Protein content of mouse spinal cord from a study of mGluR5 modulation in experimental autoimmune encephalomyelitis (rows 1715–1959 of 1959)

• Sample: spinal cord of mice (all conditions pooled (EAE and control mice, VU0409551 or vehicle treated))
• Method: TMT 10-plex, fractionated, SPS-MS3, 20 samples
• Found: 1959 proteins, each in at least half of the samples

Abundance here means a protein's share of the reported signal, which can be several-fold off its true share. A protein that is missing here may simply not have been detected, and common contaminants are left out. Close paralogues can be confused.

rank,gene,protein,abundance (ppm),seen in
1715,Myo1e/Myo1f,Unconventional myosin-Ie,12,10/20
1716,Dtd1,D-aminoacyl-tRNA deacylase 1,12,20/20
1717,Ctnnd2,Catenin delta-2,12,20/20
1718,Stx8,Syntaxin-8,12,10/20
1719,Guk1,Guanylate kinase,12,20/20
1720,Elmo2/Elmo1,Engulfment and cell motility protein 2,12,10/20
1721,Oga,Protein O-GlcNAcase,12,10/20
1722,Armc10,Armadillo repeat-containing protein 10,12,20/20
1723,Tmx2,Thioredoxin-related transmembrane protein 2,12,20/20
1724,Ddi2,Protein DDI1 homolog 2,12,10/20
1725,Nacad,NAC-alpha domain-containing protein 1,12,10/20
1726,Rdh14,Retinol dehydrogenase 14,12,20/20
1727,Kif3a,Kinesin-like protein KIF3A,12,20/20
1728,Scn1a,Sodium channel protein type 1 subunit alpha,12,10/20
1729,Rasgrf2,Ras-specific guanine nucleotide-releasing factor 2,12,10/20
1730,Ccar2,Cell cycle and apoptosis regulator protein 2,11,10/20
1731,Ezr,Ezrin,11,20/20
1732,Nqo2,Ribosyldihydronicotinamide dehydrogenase [quinone],11,10/20
1733,Ngp,Neutrophilic granule protein,11,20/20
1734,Htt,Huntingtin,11,10/20
1735,Osbpl6,Oxysterol-binding protein-related protein 6,11,10/20
1736,Asah1,Acid ceramidase,11,20/20
1737,Map6d1,MAP6 domain-containing protein 1,11,20/20
1738,Wnk1/Wnk3,Serine/threonine-protein kinase WNK1,11,20/20
1739,Nploc4,Nuclear protein localization protein 4 homolog,11,20/20
1740,Brk1,Protein BRICK1,11,20/20
1741,Ttn,Titin,11,10/20
1742,Tex2,Testis-expressed protein 2,11,10/20
1743,Dnaja3,"DnaJ homolog subfamily A member 3, mitochondrial",11,20/20
1744,Apoa1,Apolipoprotein A-I,11,20/20
1745,S100a8,Protein S100-A8,11,20/20
1746,Psmb1,Proteasome subunit beta type-1,11,20/20
1747,Rps21,Small ribosomal subunit protein eS21,11,10/20
1748,Slc1a4,Neutral amino acid transporter A,10,10/20
1749,Sult2a6,Sulfotransferase 2A6,10,10/20
1750,Hgs,Hepatocyte growth factor-regulated tyrosine kinase substrate,10,20/20
1751,Prune2,Protein prune homolog 2,10,20/20
1752,Gbf1,Golgi-specific brefeldin A-resistance guanine nucleotide exchange factor 1,10,10/20
1753,Pitpnc1,Cytoplasmic phosphatidylinositol transfer protein 1,10,10/20
1754,Tars1,"Threonine--tRNA ligase 1, cytoplasmic",10,10/20
1755,Plaa,Phospholipase A-2-activating protein,10,10/20
1756,Ddx19a,ATP-dependent RNA helicase DDX19A,10,20/20
1757,Nolc1,Nucleolar and coiled-body phosphoprotein 1,10,20/20
1758,Kif3b,Kinesin-like protein KIF3B,9.9,10/20
1759,Rmdn3,Regulator of microtubule dynamics protein 3,9.9,20/20
1760,Rps27l/Rps27,Small ribosomal subunit protein eS27-like,9.9,20/20
1761,Fmnl1,Formin-like protein 1,9.9,10/20
1762,Impact,Protein IMPACT,9.8,20/20
1763,Rabep1,Rab GTPase-binding effector protein 1,9.8,20/20
1764,Gucy1b1,Guanylate cyclase soluble subunit beta-1,9.8,10/20
1765,Commd3,COMM domain-containing protein 3,9.8,10/20
1766,Fundc2,FUN14 domain-containing protein 2,9.7,20/20
1767,Ppp3r1,Calcineurin subunit B type 1,9.6,10/20
1768,Slc27a1,Long-chain fatty acid transport protein 1,9.6,20/20
1769,Gpcpd1,Glycerophosphocholine phosphodiesterase GPCPD1,9.6,10/20
1770,Iqsec3,IQ motif and SEC7 domain-containing protein 3,9.5,20/20
1771,Hnrnph2,Heterogeneous nuclear ribonucleoprotein H2,9.5,19/20
1772,Exog,"Nuclease EXOG, mitochondrial",9.5,20/20
1773,Clip1,CAP-Gly domain-containing linker protein 1,9.4,10/20
1774,Zc3h13,Zinc finger CCCH domain-containing protein 13,9.3,10/20
1775,Strn3,Striatin-3,9.2,10/20
1776,Syne1,Nesprin-1,9.2,10/20
1777,Cyfip2,Cytoplasmic FMR1-interacting protein 2,9.2,20/20
1778,Lrsam1,E3 ubiquitin-protein ligase LRSAM1,9.1,10/20
1779,U2af2,Splicing factor U2AF 65 kDa subunit,9,10/20
1780,Rbm14,RNA-binding protein 14,9,10/20
1781,Vps25,Vacuolar protein-sorting-associated protein 25,9,20/20
1782,Twf1,Twinfilin-1,9,20/20
1783,Osbpl1a,Oxysterol-binding protein-related protein 1,9,20/20
1784,Slc16a1,Monocarboxylate transporter 1,9,20/20
1785,Hspa12b,Heat shock 70 kDa protein 12B,9,20/20
1786,Gnb4,Guanine nucleotide-binding protein subunit beta-4,9,20/20
1787,Lbh,Protein LBH,9,10/20
1788,Rab3gap1,Rab3 GTPase-activating protein catalytic subunit,8.9,20/20
1789,Sema7a,Semaphorin-7A,8.9,20/20
1790,Dctn6,Dynactin subunit 6,8.9,10/20
1791,Qars1,Glutamine--tRNA ligase,8.9,10/20
1792,Cep170,Centrosomal protein of 170 kDa,8.8,10/20
1793,Syn3,Synapsin-3,8.8,10/20
1794,Slc12a9,Solute carrier family 12 member 9,8.7,10/20
1795,Mb,Myoglobin,8.7,10/20
1796,Inf2,Inverted formin-2,8.6,20/20
1797,Fads2,Acyl-CoA 6-desaturase,8.6,10/20
1798,Dclk2,Serine/threonine-protein kinase DCLK2,8.4,10/20
1799,Mtmr9,Myotubularin-related protein 9,8.4,10/20
1800,Crocc,Rootletin,8.3,10/20
1801,Adam11,Disintegrin and metalloproteinase domain-containing protein 11,8.2,10/20
1802,Opalin,Opalin,8.2,10/20
1803,Ablim1,Actin-binding LIM protein 1,8.2,19/20
1804,Rab24,Ras-related protein Rab-24,8,20/20
1805,Zc2hc1a,Zinc finger C2HC domain-containing protein 1A,8,10/20
1806,Aarsd1,Alanyl-tRNA editing protein Aarsd1,7.9,20/20
1807,Kif5b,Kinesin-1 heavy chain,7.9,20/20
1808,Eif3b,Eukaryotic translation initiation factor 3 subunit B,7.8,10/20
1809,Slc30a9,"Proton-coupled zinc antiporter SLC30A9, mitochondrial",7.8,20/20
1810,Stx18,Syntaxin-18,7.8,10/20
1811,Macrod1,ADP-ribose glycohydrolase MACROD1,7.7,20/20
1812,Ddx6,Probable ATP-dependent RNA helicase DDX6,7.6,10/20
1813,Map7d1,MAP7 domain-containing protein 1,7.6,20/20
1814,Myef2,Myelin expression factor 2,7.5,20/20
1815,Tbcd,Tubulin-specific chaperone D,7.5,10/20
1816,Agrn,Agrin,7.4,20/20
1817,Pip4k2b,Phosphatidylinositol 5-phosphate 4-kinase type-2 beta,7.3,10/20
1818,Ugt8,2-hydroxyacylsphingosine 1-beta-galactosyltransferase,7.3,20/20
1819,Mtfr1l,Mitochondrial fission regulator 1-like,7.3,10/20
1820,Ppip5k1/Ppip5k2,Inositol hexakisphosphate and diphosphoinositol-pentakisphosphate kinase 1,7.2,10/20
1821,Myl11,Myosin regulatory light chain 11,7.1,20/20
1822,Col6a1,Collagen alpha-1(VI) chain,7.1,20/20
1823,Prkce,Protein kinase C epsilon type,7.1,20/20
1824,Pgrmc1,Membrane-associated progesterone receptor component 1,7,20/20
1825,Itga6,Integrin alpha-6,7,20/20
1826,Abcd3,ATP-binding cassette sub-family D member 3,7,20/20
1827,Ptprn2,Receptor-type tyrosine-protein phosphatase N2,7,10/20
1828,Syne2,Nesprin-2,7,20/20
1829,Lmnb2,Lamin-B2,6.8,10/20
1830,Scrg1,Scrapie-responsive protein 1,6.8,10/20
1831,C1qb,Complement C1q subcomponent subunit B,6.8,10/20
1832,Tom1,Target of Myb1 membrane trafficking protein,6.7,10/20
1833,Sik3,Serine/threonine-protein kinase SIK3,6.7,20/20
1834,Atp2a1,Sarcoplasmic/endoplasmic reticulum calcium ATPase 1,6.7,10/20
1835,Tomm22,Mitochondrial import receptor subunit TOM22 homolog,6.6,20/20
1836,Flnb,Filamin-B,6.6,10/20
1837,Aldh3b1,Aldehyde dehydrogenase family 3 member B1,6.6,10/20
1838,Itsn1,Intersectin-1,6.5,10/20
1839,Osbpl8,Oxysterol-binding protein-related protein 8,6.5,20/20
1840,Prep,Prolyl endopeptidase,6.4,10/20
1841,Prmt3,Protein arginine N-methyltransferase 3,6.4,10/20
1842,Hspa13,Heat shock 70 kDa protein 13,6.4,10/20
1843,Slc7a5/Slc7a6,Large neutral amino acids transporter small subunit 1,6.3,10/20
1844,Slc9a6,Sodium/hydrogen exchanger 6,6.3,10/20
1845,Ppfia3,Liprin-alpha-3,6.3,20/20
1846,Nop56,Nucleolar protein 56,6.2,10/20
1847,Prpsap2,Phosphoribosyl pyrophosphate synthase-associated protein 2,6.1,10/20
1848,Prrt2,Proline-rich transmembrane protein 2,6,10/20
1849,Reep2,Receptor expression-enhancing protein 2,5.9,20/20
1850,Get4,Golgi to ER traffic protein 4 homolog,5.7,10/20
1851,Washc3,WASH complex subunit 3,5.7,20/20
1852,Prkaa1,5'-AMP-activated protein kinase catalytic subunit alpha-1,5.7,10/20
1853,Nlgn2,Neuroligin-2,5.7,20/20
1854,Hebp2,Heme-binding protein 2,5.7,20/20
1855,Gtpbp1,GTP-binding protein 1,5.7,10/20
1856,Skt,Sickle tail protein,5.6,10/20
1857,Glg1,Golgi apparatus protein 1,5.6,10/20
1858,Ppp6r2,Serine/threonine-protein phosphatase 6 regulatory subunit 2,5.6,20/20
1859,Slc12a6,Solute carrier family 12 member 6,5.6,10/20
1860,Sult4a1,Sulfotransferase 4A1,5.5,10/20
1861,Rnmt,mRNA cap guanine-N(7) methyltransferase,5.4,10/20
1862,Gng11,Guanine nucleotide-binding protein G(I)/G(S)/G(O) subunit gamma-11,5.4,10/20
1863,Serpina3n,Serine protease inhibitor A3N,5.4,10/20
1864,Bri3bp,BRI3-binding protein,5.3,10/20
1865,Ly6h,Lymphocyte antigen 6H,5.2,20/20
1866,Caprin1,Caprin-1,5.2,10/20
1867,Rab31,Ras-related protein Rab-31,5.1,10/20
1868,Gpld1,Phosphatidylinositol-glycan-specific phospholipase D,5.1,20/20
1869,Fdxr,"NADPH:adrenodoxin oxidoreductase, mitochondrial",5,10/20
1870,Enpp2,Autotaxin,5,10/20
1871,Rbfox2/Rbfox1,RNA binding protein fox-1 homolog 2,5,20/20
1872,Ptpn23,Tyrosine-protein phosphatase non-receptor type 23,4.8,20/20
1873,Pomgnt2,"Protein O-linked-mannose beta-1,4-N-acetylglucosaminyltransferase 2",4.6,20/20
1874,Trim33,E3 ubiquitin-protein ligase TRIM33,4.6,10/20
1875,Clstn3,Calsyntenin-3,4.6,20/20
1876,Vps26b,Vacuolar protein sorting-associated protein 26B,4.5,20/20
1877,Ube4a,Ubiquitin conjugation factor E4 A,4.4,10/20
1878,Timm29,Mitochondrial import inner membrane translocase subunit Tim29,4.4,20/20
1879,Glrx5,"Glutaredoxin-related protein 5, mitochondrial",4.3,20/20
1880,Slc25a46,Mitochondrial outer membrane protein SLC25A46,4.3,10/20
1881,Agpat5,1-acyl-sn-glycerol-3-phosphate acyltransferase epsilon,4.2,10/20
1882,Ndel1,Nuclear distribution protein nudE-like 1,4.2,10/20
1883,Ado,2-aminoethanethiol dioxygenase,4.2,20/20
1884,Cpeb3/Cpeb4/Cpeb2,Cytoplasmic polyadenylation element-binding protein 3,4.2,10/20
1885,Wfs1,Wolframin,4.2,10/20
1886,Ric8a,Chaperone Ric-8A,4.1,10/20
1887,Twf2,Twinfilin-2,4,10/20
1888,Irgm1,Immunity-related GTPase family M protein 1,4,10/20
1889,Glra1,Glycine receptor subunit alpha-1,4,10/20
1890,Osbpl11,Oxysterol-binding protein-related protein 11,3.9,10/20
1891,Fkbp15,FK506-binding protein 15,3.9,10/20
1892,Vps13c,Intermembrane lipid transfer protein VPS13C,3.9,10/20
1893,Dync1li2,Cytoplasmic dynein 1 light intermediate chain 2,3.9,20/20
1894,Pkd2,Polycystin-2,3.9,10/20
1895,Abcf2,ATP-binding cassette sub-family F member 2,3.9,20/20
1896,Tjp1,Tight junction protein 1,3.9,20/20
1897,Psma2,Proteasome subunit alpha type-2,3.8,10/20
1898,Sgip1,SH3-containing GRB2-like protein 3-interacting protein 1,3.8,20/20
1899,Dync1i1,Cytoplasmic dynein 1 intermediate chain 1,3.8,10/20
1900,Ilk,Scaffold protein ILK,3.7,10/20
1901,Clec2l,C-type lectin domain family 2 member L,3.7,10/20
1902,Ap3b1,AP-3 complex subunit beta-1,3.7,10/20
1903,Psmb7,Proteasome subunit beta type-7,3.7,10/20
1904,Eif3k,Eukaryotic translation initiation factor 3 subunit K,3.7,20/20
1905,Flad1,FAD synthase,3.6,10/20
1906,Limch1,LIM and calponin homology domains-containing protein 1,3.6,10/20
1907,Tceal5/Tceal3,Transcription elongation factor A protein-like 5,3.5,10/20
1908,Elavl4,ELAV-like protein 4,3.4,18/20
1909,Stx6,Syntaxin-6,3.3,10/20
1910,Habp4,Intracellular hyaluronan-binding protein 4,3.2,10/20
1911,Nos1,Nitric oxide synthase 1,3.2,10/20
1912,Ifit3,Interferon-induced protein with tetratricopeptide repeats 3,3.2,15/20
1913,Srsf1,Serine/arginine-rich splicing factor 1,3,18/20
1914,Fgg,Fibrinogen gamma chain,3,10/20
1915,Eif3f,Eukaryotic translation initiation factor 3 subunit F,3,10/20
1916,Nid2,Nidogen-2,2.9,10/20
1917,Pip5k1c,Phosphatidylinositol 4-phosphate 5-kinase type-1 gamma,2.9,10/20
1918,Phldb1,Pleckstrin homology-like domain family B member 1,2.8,10/20
1919,C4b,Complement C4-B,2.8,10/20
1920,Ano8,Anoctamin-8,2.8,10/20
1921,Gripap1,GRIP1-associated protein 1,2.7,10/20
1922,Arhgap12,Rho GTPase-activating protein 12,2.7,10/20
1923,Gatd1,Glutamine amidotransferase-like class 1 domain-containing protein 1,2.7,10/20
1924,Sorbs2,Sorbin and SH3 domain-containing protein 2,2.6,10/20
1925,Ptma,Prothymosin alpha,2.5,10/20
1926,Gprin1,G protein-regulated inducer of neurite outgrowth 1,2.4,10/20
1927,Pacsin3,Protein kinase C and casein kinase II substrate protein 3,2.4,20/20
1928,Atp6v1g1,V-type proton ATPase subunit G 1,2.3,20/20
1929,Actn1,Alpha-actinin-1,2.3,10/20
1930,Prkab1,5'-AMP-activated protein kinase subunit beta-1,2.2,10/20
1931,Prpf8,Pre-mRNA-processing-splicing factor 8,2.2,19/20
1932,Stxbp5l,Syntaxin-binding protein 5-like,2.1,10/20
1933,Aspscr1,Tether containing UBX domain for GLUT4,2.1,10/20
1934,Ggt7,Glutathione hydrolase 7,2.1,10/20
1935,Esyt2,Extended synaptotagmin-2,2.1,10/20
1936,S100a16,Protein S100-A16,2.1,10/20
1937,Nedd4l,E3 ubiquitin-protein ligase NEDD4-like,2,10/20
1938,Acox1,Peroxisomal acyl-coenzyme A oxidase 1,2,10/20
1939,Mindy1,Ubiquitin carboxyl-terminal hydrolase MINDY-1,1.9,10/20
1940,Adam10,Disintegrin and metalloproteinase domain-containing protein 10,1.9,10/20
1941,Rap1gap2,Rap1 GTPase-activating protein 2,1.8,10/20
1942,Appl2,DCC-interacting protein 13-beta,1.7,10/20
1943,Col3a1,Collagen alpha-1(III) chain,1.7,10/20
1944,Chmp7,Charged multivesicular body protein 7,1.6,10/20
1945,Eif4g3,Eukaryotic translation initiation factor 4 gamma 3,1.6,10/20
1946,Ppp1r21,Protein phosphatase 1 regulatory subunit 21,1.4,10/20
1947,Sf3b1,Splicing factor 3B subunit 1,1.4,19/20
1948,Fry,Protein furry homolog,1.3,10/20
1949,Pcnp,PEST proteolytic signal-containing nuclear protein,1.3,10/20
1950,Ube4b,Ubiquitin conjugation factor E4 B,1.2,10/20
1951,Samhd1,Deoxynucleoside triphosphate triphosphohydrolase SAMHD1,1,10/20
1952,Rbbp4,Histone-binding protein RBBP4,0.97,12/20
1953,Bcam,Basal cell adhesion molecule,0.92,10/20
1954,Gapvd1,GTPase-activating protein and VPS9 domain-containing protein 1,0.89,10/20
1955,Atg9a,Autophagy-related protein 9A,0.87,10/20
1956,Rapgef2,Rap guanine nucleotide exchange factor 2,0.85,10/20
1957,Tgtp1/Tgtp2,T-cell-specific guanine nucleotide triphosphate-binding protein 1,0.75,10/20
1958,Mrpl39,Large ribosomal subunit protein mL39,0.68,10/20
1959,Mtmr2,"Phosphatidylinositol-3,5-bisphosphate 3-phosphatase MTMR2",0.51,10/20